**Lipid species in human glioma cell lines**

Human glioma cell lines from the Cancer Cell Line Encyclopedia were cultured without any treatment. Lipids were extracted in cold isopropanol and measured with a targeted positive-mode LC-MS panel covering phosphatidylcholines, sphingomyelins, lysophospholipids, cholesteryl esters, di- and triacylglycerols.

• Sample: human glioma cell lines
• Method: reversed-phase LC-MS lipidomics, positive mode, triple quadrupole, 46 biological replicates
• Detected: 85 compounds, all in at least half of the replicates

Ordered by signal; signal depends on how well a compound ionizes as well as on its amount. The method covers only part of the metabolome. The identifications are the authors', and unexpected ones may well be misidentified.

name	detected_in
PC 34:1	46/46
PC 32:1	46/46
PC 36:2	46/46
PC 34:2	46/46
SM 34:1;O2	46/46
PC 36:1	46/46
SM 40:1;O2	46/46
SM with a 24:1 acyl chain	46/46
PC 32:0	46/46
PC 36:4	46/46
SM with a 22:1 acyl chain	45/46
PC 36:3	46/46
PC 38:5	46/46
PC 38:4	46/46
SM 34:2;O2	46/46
PC 38:6	46/46
PC 38:2	46/46
PC 32:2	46/46
CE 18:1	45/46
LPC 16:0	46/46
CE 20:4	45/46
LPC 18:0	46/46
SM with a 14:0 acyl chain	46/46
TG 52:2	45/46
CE 22:6	45/46
CE 18:2	45/46
LPC 20:3	35/46
LPC 20:4	46/46
SM with a 24:0 acyl chain	32/46
TG 54:3	45/46
LPC 18:1	46/46
PC 34:3	44/46
TG 52:3	45/46
TG 50:1	45/46
TG 50:2	44/46
TG 52:1	41/46
CE 16:1	45/46
PC 34:4	44/46
TG 54:4	45/46
TG 56:8	41/46
SM with a 18:1 acyl chain	46/46
TG 54:2	44/46
PC 40:6	37/46
SM with a 18:0 acyl chain	41/46
CE 20:5	45/46
TG 56:6	39/46
TG 54:6	45/46
TG 54:5	41/46
TG 56:5	39/46
CE 20:3	45/46
CE 16:0	45/46
DG 34:2	46/46
TG 52:4	42/46
LPE 18:0	42/46
TG 56:3	45/46
TG 50:3	43/46
LPE 22:6	46/46
TG 56:7	36/46
TG 56:4	41/46
DG 34:1	45/46
TG 48:1	42/46
TG 48:2	46/46
DG 36:1	46/46
TG 58:6	44/46
TG 58:7	44/46
TG 52:5	36/46
LPC 22:6	46/46
CE 18:3	45/46
TG 54:7	34/46
CE 18:0	43/46
DG 36:2	42/46
TG 48:0	37/46
TG 58:8	40/46
LPE 18:1	44/46
TG 54:1	30/46
TG 50:0	34/46
LPC 16:1	39/46
TG 56:2	39/46
TG 46:0	26/46
LPE 20:4	31/46
TG 46:1	29/46
CE 14:0	44/46
LPE 16:0	40/46
LPC 14:0	33/46
LPC 18:2	31/46

Phosphatidylcholines lead the list, with PC 34:1, PC 32:1 and PC 36:2 on top, followed by sphingomyelins such as SM 34:1;O2. Cholesteryl esters like CE 18:1 and CE 20:4 rank above most triacylglycerols. Positive-mode signal depends strongly on lipid class, so ranks across classes do not map directly onto amounts.